## TG 56:3

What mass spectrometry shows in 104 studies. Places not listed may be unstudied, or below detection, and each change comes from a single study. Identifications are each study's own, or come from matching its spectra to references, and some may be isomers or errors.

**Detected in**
- blood plasma (Homo sapiens) [16 studies]
- liver (Mus musculus) [9 studies]
- blood serum (Homo sapiens) [7 studies]
- blood plasma (Mus musculus) [6 studies]
- feces (Homo sapiens) [4 studies]
- blood plasma (Rattus norvegicus) [4 studies]
- subcutaneous adipose tissue (Homo sapiens) [3 studies]
- sciatic nerve (Mus musculus) [3 studies]
- cerebral cortex (Mus musculus) [3 studies]
- breast cancer cell lines (Homo sapiens) [2 studies]
- kidney cancer cell lines (Homo sapiens) [2 studies]
- liver cancer cell lines (Homo sapiens) [2 studies]
- prostate cancer cell lines (Homo sapiens) [2 studies]
- stomach cancer cell lines (Homo sapiens) [2 studies]
- thyroid cancer cells (Homo sapiens) [2 studies]
- urinary tract cancer cells (Homo sapiens) [2 studies]
- visceral adipose tissue (Homo sapiens) [2 studies]
- Huh-7 Lok cells (Homo sapiens) [2 studies]
- heart (Mus musculus) [2 studies]
- cecal contents (Mus musculus) [2 studies]
- skeletal muscle (Mus musculus) [2 studies]
- lung airways (Mus musculus) [2 studies]
- blood serum (Mus musculus) [2 studies]
- liver (Rattus norvegicus) [2 studies]
- feces (microbial community with Homo sapiens) [2 studies]
- eggs (Aedes albopictus) [1 study]
- seed (Arabidopsis thaliana) [1 study]
- blood plasma (Bos taurus) [1 study]
- follicular fluid (Bos taurus) [1 study]
- duodenum (Canis lupus familiaris) [1 study]
- ileum (Canis lupus familiaris) [1 study]
- head (Drosophila melanogaster) [1 study]
- autonomic ganglia cancer cell lines (Homo sapiens) [1 study]
- biliary tract cancer cell lines (Homo sapiens) [1 study]
- bone cancer cell lines (Homo sapiens) [1 study]
- central nervous system cancer cell lines (Homo sapiens) [1 study]
- endometrium cancer cell lines (Homo sapiens) [1 study]
- haematopoietic and lymphoid cancer cell lines (Homo sapiens) [1 study]
- large intestine cancer cell lines (Homo sapiens) [1 study]
- lung cancer cell lines (Homo sapiens) [1 study]
- esophagus cancer cell lines (Homo sapiens) [1 study]
- ovary cancer cell lines (Homo sapiens) [1 study]
- pancreas cancer cell lines (Homo sapiens) [1 study]
- pleura cancer cell lines (Homo sapiens) [1 study]
- salivary gland cancer cell lines (Homo sapiens) [1 study]
- skin cancer cell lines (Homo sapiens) [1 study]
- soft tissue cancer cell lines (Homo sapiens) [1 study]
- upper aerodigestive tract cancer cell lines (Homo sapiens) [1 study]
- MDA-MB-468 cells (Homo sapiens) [1 study]
- adipocytes (Homo sapiens) [1 study]
- urine (Homo sapiens) [1 study]
- Huh7 cells (Homo sapiens) [1 study]
- GSC 8-11 cells (Homo sapiens) [1 study]
- pancreatic cyst fluid (Homo sapiens) [1 study]
- skeletal muscle (Homo sapiens) [1 study]
- muscle (Homo sapiens) [1 study]
- liver (Homo sapiens) [1 study]
- AML cell lines (Homo sapiens) [1 study]
- B-cell ALL cell lines (Homo sapiens) [1 study]
- B-cell lymphoma cell lines (Homo sapiens) [1 study]
- CML cell lines (Homo sapiens) [1 study]
- Ewing sarcoma cell lines (Homo sapiens) [1 study]
- T-cell ALL cell lines (Homo sapiens) [1 study]
- T-cell lymphoma cell lines (Homo sapiens) [1 study]
- bile duct cancer cell lines (Homo sapiens) [1 study]
- chondrosarcoma cell lines (Homo sapiens) [1 study]
- colorectal cancer cell lines (Homo sapiens) [1 study]
- endometrial cancer cell lines (Homo sapiens) [1 study]
- esophageal cancer cell lines (Homo sapiens) [1 study]
- giant cell tumor cells (Homo sapiens) [1 study]
- glioma cells (Homo sapiens) [1 study]
- other leukemia cell lines (Homo sapiens) [1 study]
- NSCLC cell lines (Homo sapiens) [1 study]
- small cell lung cancer cells (Homo sapiens) [1 study]
- Burkitt lymphoma cell lines (Homo sapiens) [1 study]
- diffuse large B-cell lymphoma cell lines (Homo sapiens) [1 study]
- Hodgkin lymphoma cell lines (Homo sapiens) [1 study]
- medulloblastoma cell lines (Homo sapiens) [1 study]
- melanoma cell lines (Homo sapiens) [1 study]
- mesothelioma cell lines (Homo sapiens) [1 study]
- multiple myeloma cells (Homo sapiens) [1 study]
- neuroblastoma cell lines (Homo sapiens) [1 study]
- osteosarcoma cell lines (Homo sapiens) [1 study]
- ovarian cancer cell lines (Homo sapiens) [1 study]
- pancreatic cancer cell lines (Homo sapiens) [1 study]
- soft tissue sarcoma cells (Homo sapiens) [1 study]
- upper aerodigestive cancer cells (Homo sapiens) [1 study]
- K562 cells (Homo sapiens) [1 study]
- tongue (Homo sapiens) [1 study]
- BT-549 cells (Homo sapiens) [1 study]
- CD4+ T cells (Homo sapiens) [1 study]
- breast milk (Homo sapiens) [1 study]
- prostate (Homo sapiens) [1 study]
- 22Rv1 cells (Homo sapiens) [1 study]
- hepatocytes (Homo sapiens) [1 study]
- brain organoids (Homo sapiens) [1 study]
- stool (Homo sapiens) [1 study]
- HEK293T cells (Homo sapiens) [1 study]
- thyroid (Homo sapiens) [1 study]
- Hep3B cells (Homo sapiens) [1 study]
- A549 cells (Homo sapiens) [1 study]
- juvenile whole animal (Metacarcinus magister) [1 study]
- proximal small intestine (Mus musculus) [1 study]
- distal small intestine (Mus musculus) [1 study]
- dorsal root ganglion (Mus musculus) [1 study]
- macrophages (Mus musculus) [1 study]
- epididymal adipose tissue (Mus musculus) [1 study]
- cecum (Mus musculus) [1 study]
- cecum (Mus musculus with Bacteroides thetaiotaomicron) [1 study]
- kidney (Mus musculus) [1 study]
- basal ganglia (Mus musculus) [1 study]
- cerebellum (Mus musculus) [1 study]
- hippocampus (Mus musculus) [1 study]
- hypothalamus (Mus musculus) [1 study]
- medulla (Mus musculus) [1 study]
- midbrain (Mus musculus) [1 study]
- olfactory bulb (Mus musculus) [1 study]
- pons (Mus musculus) [1 study]
- thalamus (Mus musculus) [1 study]
- retina (Mus musculus) [1 study]
- blood serum (Mus musculus with Toxoplasma gondii) [1 study]
- inguinal adipose tissue (Mus musculus) [1 study]
- perigonadal adipose tissue (Mus musculus) [1 study]
- MC38 tumor (Mus musculus) [1 study]
- visceral adipose tissue (Mus musculus) [1 study]
- feces (Mus musculus) [1 study]
- CD4+ T cells (Mus musculus) [1 study]
- portal vein plasma (Mus musculus) [1 study]
- supraspinatus muscle (Rattus norvegicus) [1 study]
- distal colon (Rattus norvegicus) [1 study]
- colon (Rattus norvegicus) [1 study]
- intestinal neoplasm (Rattus norvegicus) [1 study]
- blood serum (Rattus norvegicus) [1 study]
- gastrocnemius muscle (Rattus norvegicus) [1 study]
- kidney (Rattus norvegicus) [1 study]
- lung (Rattus norvegicus) [1 study]
- fruit (Solanum lycopersicum) [1 study]

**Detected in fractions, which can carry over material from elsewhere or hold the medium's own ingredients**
- culture medium (Homo sapiens) [1 study]
- endothelial cells, extracellular vesicles (Mus musculus) [1 study]
- blood plasma, lipoprotein fractions (Mus musculus) [1 study]

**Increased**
- blood plasma of male C57BL/6 mice | diet reversal to 10% fat vs continued high-fat diet, at 24 weeks | 2.3× (n=8)
- blood plasma of male C57BL/6 mice | diet reversal to 10% fat vs continued high-fat diet, both with streptozotocin, at 24 weeks | 4.2× (n=9)
- blood plasma of healthy adults in a meal-challenge crossover study | 2 h after GLA-rich meal vs fasting baseline | 5.2× (n=22)
- blood plasma of healthy adults in a meal-challenge crossover study | 2 h after control fat meal vs fasting baseline | 2.9× (n=20)
- blood plasma of healthy adult volunteers | 2 h vs 0 h after a control-fat meal | 2.9× (n=20)
- blood plasma of healthy adult volunteers | 2 h vs 0 h after a gamma-linolenic acid (borage oil) meal | 6.3× (n=22)
- blood plasma of healthy adult volunteers | 4 h vs 0 h after a gamma-linolenic acid (borage oil) meal | 4.4× (n=22)
- blood plasma of healthy adults | 2 h after GLA-rich borage oil meal vs before the meal | 5.3× (n=22)
- blood plasma of healthy adults | 4 h after GLA-rich borage oil meal vs before the meal | 3.8× (n=22)
- blood plasma of healthy adults | 2 h vs 0 h after control fat meal | 2.7× (n=20)
- blood plasma of healthy adults | 2 h vs 0 h after gamma-linolenic acid fat meal | 6.1× (n=22)
- blood plasma of healthy adults | 4 h vs 0 h after gamma-linolenic acid fat meal | 4× (n=22)
- blood plasma of healthy adults | 2 h vs 0 h after a control fat meal | 2.5× (n=20)
- blood plasma of healthy adults | 2 h vs 0 h after a gamma-linolenic acid-rich fat meal | 6.3× (n=22)
- blood plasma of healthy adults | 4 h vs 0 h after a gamma-linolenic acid-rich fat meal | 4.3× (n=22)
- blood plasma of healthy adult volunteers | 4 h after GLA fat meal vs baseline | 3.4× (n=22)
- blood plasma of healthy adult humans | 2 h vs 0 h after control fat meal | 2.6× (n=20)
- blood plasma of healthy adult humans | 2 h vs 0 h after gamma-linolenic acid fat meal | 6× (n=22)
- blood plasma of healthy adult humans | 4 h vs 0 h after gamma-linolenic acid fat meal | 4.4× (n=22)
- blood plasma of healthy adults | 2 h after GLA-rich borage oil meal vs before the meal | 6.6× (n=22)
- blood plasma of healthy adults | 4 h after GLA-rich borage oil meal vs before the meal | 4.4× (n=22)
- blood plasma of healthy adults | 4 h after gamma-linolenic acid (borage oil) meal vs before the meal | 3.9× (n=22)
- blood plasma of rats fed a high-fat diet | after meal vs before meal, high-fat diet | 1.7× (n=10)
- serum of adult mice | TgLC vs TgL mice after tamoxifen, both fasted | 2× (n=4)
- human iPSC-derived brain organoids | PTEN and TP53 knockout vs wild type, both 1 month old | 3.3× (n=5)
- human iPSC-derived brain organoids | PTEN, TP53, CDKN2A and CDKN2B knockout vs wild type, both 1 month old | 2.9× (n=5)
- human iPSC-derived brain organoids | PTEN and TP53 knockout vs wild type, both 4 months old | 4× (n=5)
- human iPSC-derived brain organoids | PTEN, TP53, CDKN2A and CDKN2B knockout vs wild type, both 4 months old | 2.4× (n=5)
- dorsal root ganglia of male C57BL/6 mice | high-fat diet vs control diet, at 16 weeks | 2.9× (n=10)
- dorsal root ganglia of male C57BL/6 mice | high-fat diet vs control diet, at 24 weeks | 3× (n=10)
- stool of healthy adult volunteers | vegan diet vs omnivore diet | 2.1× (n=8)
- human Hep3B cells expressing wild-type PNPLA3 | oleic acid (24 h) vs basal medium, in wild-type PNPLA3 cells | 3.9× (n=12)
- human Hep3B cells expressing PNPLA3(I148M) | oleic acid (24 h) vs basal medium, in PNPLA3(I148M) cells | 4.9× (n=12)
- cultured primary human hepatocytes | fatty acid-enriched medium vs untreated | 3.6× (n=4)
- human K562 cells | 1000 nM methotrexate (24 h) vs vehicle | 4.3× (n=10)
- liver of female humanized PPARa mice | PFOA vs vehicle | 3.2× (n=6)
- liver of male humanized PPARa mice | PFOA vs vehicle | 3.2× (n=5)
- liver of adult male C57BL/6 mice | maternal high-fat diet vs maternal control diet, offspring on control diet | 6.7× (n=5)
- liver of adult male C57BL/6 mice | high-fat diet for mother and offspring vs control diet for both | 7.4× (n=4)
- prostate tissue from prostate cancer patients | prostate cancer vs adjacent benign tissue | 1.7× (n=48)
- left supraspinatus muscle of rats | 60 days after rotator cuff tear vs before tear | 5.7× (n=5)
- visceral adipose tissue of C57BL/6 mice bearing MC38 tumors | high fat diet vs control diet | 1.8× (n=5)

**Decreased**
- blood plasma of rats | resistant starch diet vs control starch diet | 2× (n=7)
- blood plasma of male C57BL/6 mice | high-fat diet vs control diet, at 16 weeks | 5.2× (n=10)
- blood plasma of male C57BL/6 mice | high-fat diet vs control diet, at 24 weeks | 2.6× (n=8)
- blood plasma of healthy adult volunteers | enteral nutrition diet vs omnivore diet, day 5 | 1.5× (n=9)
- blood plasma of Ldlr-/- mice fed a high-fat diet enriched in trans unsaturated fatty acids | myriocin vs no myriocin, both on trans-unsaturated high-fat diet | 2.4× (n=10)
- serum of adult male and female Sprague-Dawley rats | repeated closed-head impacts vs sham, 4 h after | 1.7× (n=11)
- serum of adult mice | fasted vs fed in TgL mice after tamoxifen | 2.1× (n=4)
- serum of 250-day-old female mice | high fat diet vs control diet, in Chchd10 S55L mutant mice | 2.3× (n=6)
- breast milk of lactating women | 3 months after delivery vs at delivery | 1.6× (n=44)
- colon of rats | fish oil vs no fish oil, both with AOM | 2× (n=3)
- dorsal root ganglia of male C57BL/6 mice | diet reversal to 10% fat vs continued high-fat diet, at 24 weeks | 2.1× (n=10)
- dorsal root ganglia of male C57BL/6 mice | diet reversal to 10% fat vs continued high-fat diet, both with streptozotocin, at 24 weeks | 2.2× (n=10)
- stool of healthy adult volunteers | exclusive enteral nutrition diet vs omnivore diet | 2.8× (n=10)
- liver of adult male C57BL/6 mice | macrophage Hif1a knockout vs wild type, maternal high-fat diet and control diet for offspring | 6.5× (n=5)
- microdissected lung airways of adult male BALB/c mice | house dust mite sensitization vs saline, filtered air | 1.5× (n=8)

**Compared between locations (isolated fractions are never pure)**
- Homo sapiens | liver vs pancreas cancer cell lines | 2× higher (n=25)